**srtD, Sortase D, Bacillus subtilis**

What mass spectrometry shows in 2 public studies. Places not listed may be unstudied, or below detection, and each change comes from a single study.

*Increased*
• pellicle biofilm of Bacillus subtilis NCIB 3610; 20 h vs 8 h of biofilm growth: 2x (n=3)
• pellicle biofilm of Bacillus subtilis NCIB 3610; 32 h vs 8 h of biofilm growth: 2.5x (n=3)

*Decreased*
• Bacillus subtilis cultures grown in LB medium at 37 °C; ymcA deletion vs wild type, before heat shock: 9.2x (n=3)